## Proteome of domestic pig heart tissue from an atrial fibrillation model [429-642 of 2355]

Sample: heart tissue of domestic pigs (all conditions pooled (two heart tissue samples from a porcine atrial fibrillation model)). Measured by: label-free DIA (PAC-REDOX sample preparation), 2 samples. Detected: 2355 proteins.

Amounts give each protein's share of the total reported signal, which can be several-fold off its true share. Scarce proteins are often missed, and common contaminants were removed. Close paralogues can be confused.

rank	symbol	protein	amount (%)
429	RPLP2	Large ribosomal subunit protein P2	0.028
430	S100A10	Protein S100-A10	0.028
431	APOC3	Apolipoprotein C-III	0.028
432	A0A8W4FPY6		0.028
433	CLTC	Clathrin heavy chain	0.028
434	STIP1	Stress-induced-phosphoprotein 1	0.027
435	EIF4A2	RNA helicase	0.027
436	EPRS1	Bifunctional glutamate/proline--tRNA ligase	0.027
437	MYL6	Myosin light chain 6	0.027
438	IDH3G	Isocitrate dehydrogenase [NAD] subunit, mitochondrial	0.027
439	PGM1	Phosphoglucomutase-1	0.027
440	HSDL2	Hydroxysteroid dehydrogenase-like protein 2	0.027
441	PAM	Peptidylglycine alpha-amidating monooxygenase	0.027
442	UBA1	Ubiquitin-like modifier-activating enzyme 1	0.027
443	RPS9	Small ribosomal subunit protein uS4	0.027
444	A0A4X1V170		0.027
445	MLIP	Muscular LMNA interacting protein	0.027
446	TUBB2A	Tubulin beta chain	0.027
447	HIBADH	3-hydroxyisobutyrate dehydrogenase, mitochondrial	0.027
448	VAT1	Synaptic vesicle membrane protein VAT-1 homolog	0.027
449	KYAT1	Kynurenine--oxoglutarate transaminase 1	0.026
450	BCAT2	Branched-chain-amino-acid aminotransferase, mitochondrial	0.026
451	PPIF	Peptidyl-prolyl cis-trans isomerase	0.026
452	NDRG2	Protein NDRG2	0.026
453	ISYNA1	Inositol-3-phosphate synthase 1	0.026
454	HIBCH	3-hydroxyisobutyryl-CoA hydrolase	0.026
455	NDUFA6	NADH dehydrogenase [ubiquinone] 1 alpha subcomplex subunit 6	0.026
456	ALDH7A1	Alpha-aminoadipic semialdehyde dehydrogenase	0.026
457	A0A287A0X6	Laminin G domain-containing protein	0.026
458	BCKDK	Protein-serine/threonine kinase	0.025
459	ITGA7	Integrin alpha-7	0.025
460	HSPA5	Endoplasmic reticulum chaperone BIP	0.025
461	NEXN	Nexilin	0.025
462	ACADS	short-chain acyl-CoA dehydrogenase	0.025
463	MIF	Macrophage migration inhibitory factor	0.025
464	ETHE1	Persulfide dioxygenase ETHE1, mitochondrial	0.025
465	ACTN4	Actinin alpha 4	0.025
466	TNPO1	Transportin-1	0.025
467	CTNNA1	Catenin alpha-1	0.025
468	ADH5	S-(hydroxymethyl)glutathione dehydrogenase	0.025
469	RPS6	40S ribosomal protein S6	0.025
470	ANXA11	Annexin	0.025
471	HNRNPU	Heterogeneous nuclear ribonucleoprotein U	0.025
472	LAMA2	Laminin subunit alpha-2	0.025
473	TIMM8A	Mitochondrial import inner membrane translocase subunit	0.025
474	CCT8	T-complex protein 1 subunit theta	0.024
475	A0A5G2RDZ2		0.024
476	GLRX5	Glutaredoxin-related protein 5, mitochondrial	0.024
477	PSMA1	Proteasome subunit alpha type	0.024
478	AZU1	Azurocidin	0.024
479	NDUFB1	NADH dehydrogenase [ubiquinone] 1 beta subcomplex subunit 1	0.024
480	PRKACB	cAMP-dependent protein kinase	0.024
481	RPL4	Large ribosomal subunit protein uL4	0.024
482	ADPRHL1	Inactive ADP-ribosyltransferase ARH2	0.024
483	HNRNPK	Heterogeneous nuclear ribonucleoprotein K	0.024
484	RAC1	small monomeric GTPase	0.024
485	GC	Vitamin D-binding protein	0.024
486	HAGH	Hydroxyacylglutathione hydrolase, mitochondrial	0.024
487	TMEM109	Transmembrane protein 109	0.024
488	NID2	Nidogen-2	0.024
489	CYB5R1	cytochrome-b5 reductase	0.024
490	CANX	Calnexin	0.023
491	RAN	GTP-binding nuclear protein Ran	0.023
492	GDI1	Rab GDP dissociation inhibitor	0.023
493	A0A075B7I6	Ig-like domain-containing protein	0.023
494	RPS25	40S ribosomal protein S25	0.023
495	NDUFA7	NADH dehydrogenase [ubiquinone] 1 alpha subcomplex subunit 7	0.023
496	DPT	Dermatopontin	0.023
497	TMEM65	Transmembrane protein 65	0.023
498	C3	Complement C3	0.023
499	PRKAR2A	cAMP-dependent protein kinase type II-alpha regulatory subunit	0.023
500	APOH	Beta-2-glycoprotein 1	0.023
501	RPL7	Large ribosomal subunit protein uL30	0.023
502	RAB14	RAB14, member RAS onco family	0.022
503	KLHL41	Kelch-like protein 41	0.022
504	RPN1	Dolichyl-diphosphooligosaccharide--protein glycosyltransferase subunit 1	0.022
505	VWA1	von Willebrand factor A domain-containing protein 1	0.022
506	CDH2	Cadherin-2	0.022
507	ACAD8	Isobutyryl-CoA dehydrogenase, mitochondrial	0.022
508	NAXE	NAD(P)H-hydrate epimerase	0.022
509	THY1	Thy-1 membrane glycoprotein	0.022
510	STXBP1	Syntaxin-binding protein 1	0.022
511	MAP4	Microtubule-associated protein	0.022
512	GNB1	G protein subunit beta 1	0.022
513	SYNPO2	Synaptopodin-2	0.022
514	PDK1	Protein-serine/threonine kinase	0.022
515	SYNPO2L	Synaptopodin 2 like	0.022
516	ME3	Malic enzyme	0.022
517	A0A8W4F8D3	Ig-like domain-containing protein	0.021
518	TAGLN2	Transgelin	0.021
519	COL15A1	Collagen type XV alpha 1 chain	0.021
520	PCMT1	Protein-L-isoaspartate(D-aspartate) O-methyltransferase	0.021
521	VAPA	Vesicle-associated membrane protein-associated protein A	0.021
522	CPT2	Carnitine O-palmitoyltransferase 2, mitochondrial	0.021
523	GET3	Guided entry of tail-anchored proteins factor 3, ATPase	0.021
524	RAB2A	RAB2A, member RAS onco family	0.021
525	FIS1	Mitochondrial fission 1 protein	0.021
526	GPD1L	Glycerol-3-phosphate dehydrogenase [NAD(+)]	0.021
527	PCBP1	Poly(rC) binding protein 1	0.021
528	DNAJB4	DnaJ heat shock protein family (Hsp40) member B4	0.021
529	A2M	Alpha-2-macroglobulin	0.021
530	CAVIN2	Caveolae associated protein 2	0.021
531	IARS2	Isoleucine--tRNA ligase, mitochondrial	0.021
532	GPM6B	Glycoprotein M6B	0.021
533	RAB1B	Ras-related protein Rab-1B	0.021
534	PLG	Plasminogen	0.021
535	SGCA	Sarcoglycan alpha	0.021
536	HAPLN3	Hyaluronan and proteoglycan link protein 3	0.021
537	PPP2R1A	Serine/threonine-protein phosphatase 2A 65 kDa regulatory subunit A alpha isoform	0.02
538	ECH1	Delta(3,5)-Delta(2,4)-dienoyl-CoA isomerase, mitochondrial	0.02
539	RPS18	Small ribosomal subunit protein uS13	0.02
540	RPS4X	40S ribosomal protein S4	0.02
541	MYL12A	Myosin light chain 12A	0.02
542	RPS13	Small ribosomal subunit protein uS15	0.02
543	HPRT1	Hypoxanthine-guanine phosphoribosyltransferase	0.02
544	ACTR3	Actin related protein 3	0.02
545	COX6A2	Cytochrome c oxidase subunit	0.02
546	DHDH	Trans-1,2-dihydrobenzene-1,2-diol dehydrogenase	0.02
547	HMGCL	hydroxymethylglutaryl-CoA lyase	0.02
548	SLC25A13	Electrogenic aspartate/glutamate antiporter SLC25A13, mitochondrial	0.02
549	ALDH3A2	Aldehyde dehydrogenase family 3 member A2	0.02
550	SLC25A20	Mitochondrial carnitine/acylcarnitine carrier protein	0.02
551	FLII	Protein flightless-1 homolog	0.02
552	SMPX	Small muscular protein	0.02
553	TGFBI	Transforming growth factor-beta-induced protein ig-h3	0.02
554	STOM	Stomatin	0.02
555	SGCB	Beta-sarcoglycan	0.02
556	CUTA	Protein CutA	0.02
557	STAT5B	Signal transducer and activator of transcription 5B	0.02
558	FECH	Ferrochelatase	0.02
559	HP1BP3	Heterochromatin protein 1-binding protein 3	0.02
560	NRAP	Nebulin-related-anchoring protein	0.02
561	SAR1A	Small COPII coat GTPase SAR1A	0.02
562	SORBS1	Sorbin and SH3 domain containing 1	0.02
563	GSTK1	Glutathione S-transferase kappa	0.02
564	PPP2CA	Serine/threonine-protein phosphatase 2A catalytic subunit alpha isoform	0.02
565	ACAD9	Acyl-CoA dehydrogenase family member 9	0.019
566	PPP1R16A	Alanine aminotransferase 1	0.019
567	RPS5	Small ribosomal subunit protein uS7	0.019
568	CDC42	Cell division control protein 42 homolog	0.019
569	AFG3L2	AFG3 like matrix AAA peptidase subunit 2	0.019
570	RACK1	Small ribosomal subunit protein RACK1	0.019
571	CALR	Calreticulin	0.019
572	KPNB1	Importin subunit beta-1	0.019
573	SERPINA1	Alpha-1-antitrypsin	0.019
574	DMAC2L	ATP synthase subunit s, mitochondrial	0.019
575	DSTN	Destrin	0.019
576	GCDH	Glutaryl-CoA dehydrogenase, mitochondrial	0.019
577	HSP90AB1	Heat shock protein 90 alpha family class B member 1	0.019
578	ASPN	Asporin	0.019
579	RPS14	Small ribosomal subunit protein uS11	0.019
580	MRPL47	Large ribosomal subunit protein uL29m	0.019
581	NDUFV3	NADH:ubiquinone oxidoreductase subunit V3	0.018
582	CCT3	T-complex protein 1 subunit gamma	0.018
583	LAMB1	Laminin subunit beta-1	0.018
584	MTARC2	Mitochondrial amidoxime reducing component 2	0.018
585	ANKRD1	Ankyrin repeat domain-containing protein 1	0.018
586	PANK4	4'-phosphopantetheine phosphatase	0.018
587	RPL6	Large ribosomal subunit protein eL6	0.018
588	ARF1	ADP ribosylation factor 1	0.018
589	TLN1	Talin 1	0.018
590	UBR4	Ubiquitin protein ligase E3 component n-recognin 4	0.018
591	ELMO1	Engulfment and cell motility 1	0.018
592	TOMM22	Mitochondrial import receptor subunit TOM22 homolog	0.018
593	RAB11B	small monomeric GTPase	0.018
594	RPSA	Small ribosomal subunit protein uS2	0.018
595	PMPCA	Mitochondrial-processing peptidase subunit alpha	0.018
596	CAT	Catalase	0.018
597	ARL1	ADP-ribosylation factor-like protein 1	0.018
598	ST13	ST13 Hsp70 interacting protein	0.018
599	SYPL1	Synaptophysin like 1	0.018
600	Jup	Junction plakoglobin	0.018
601	LOC396684	Serpin domain-containing protein	0.018
602	MT-ND2	NADH-ubiquinone oxidoreductase chain 2	0.018
603	NDUFA3	NADH dehydrogenase [ubiquinone] 1 alpha subcomplex subunit 3	0.018
604	NDUFS6	NADH dehydrogenase [ubiquinone] iron-sulfur protein 6, mitochondrial	0.018
605	APOB	Apolipoprotein B	0.018
606	AFM	Afamin	0.017
607	GHITM	Growth hormone-inducible transmembrane protein	0.017
608	PDPR	Pyruvate dehydrogenase phosphatase regulatory subunit, mitochondrial	0.017
609	PPP1CB	Serine/threonine-protein phosphatase PP1-beta catalytic subunit	0.017
610	MYLK	Myosin light chain kinase, smooth muscle	0.017
611	ITGB1	Integrin beta	0.017
612	RPL23	Large ribosomal subunit protein uL14	0.017
613	GDI2	Rab GDP dissociation inhibitor	0.017
614	C4BPA	Complement component 4 binding protein alpha	0.017
615	GSTZ1	Maleylacetoacetate isomerase	0.017
616	ACSF3	Malonate--CoA ligase ACSF3, mitochondrial	0.017
617	A0A287BJ65		0.017
618	LAMA4	Laminin subunit alpha-4	0.017
619	LRPPRC	Leucine-rich PPR motif-containing protein, mitochondrial	0.017
620	FSCN1	Fascin	0.017
621	PCYOX1	Prenylcysteine oxidase 1	0.017
622	HNRNPD	Heteroous nuclear ribonucleoprotein D	0.017
623	DBT	Dihydrolipoamide acetyltransferase component of pyruvate dehydrogenase complex	0.017
624	TTLL3	Actin-related protein 2/3 complex subunit 4	0.017
625	CHCHD6	Coiled-coil-helix-coiled-coil-helix domain containing 6	0.017
626	MTX2	Metaxin-2	0.017
627	MCCC2	Methylcrotonoyl-CoA carboxylase beta chain, mitochondrial	0.017
628	GYS1	Glycogen [starch] synthase	0.017
629	GLO1	Lactoylglutathione lyase	0.017
630	ABLIM1	Actin binding LIM protein 1	0.017
631	DSP	Desmoplakin	0.017
632	FGB	Fibrinogen beta chain	0.017
633	COQ7	5-demethoxyubiquinone hydroxylase, mitochondrial	0.017
634	TPT1	Translationally-controlled tumor protein	0.017
635	PPIB	Peptidyl-prolyl cis-trans isomerase	0.017
636	LONP1	Lon protease homolog, mitochondrial	0.017
637	UCHL1	Ubiquitin carboxyl-terminal hydrolase isozyme L1	0.017
638	NIBAN2	Niban apoptosis regulator 2	0.017
639	CAPZB	F-actin-capping protein subunit beta	0.017
640	FN1	Fibronectin	0.017
641	CDK5RAP1	Alpha-1-syntrophin	0.017
642	TSFM	Elongation factor Ts, mitochondrial	0.016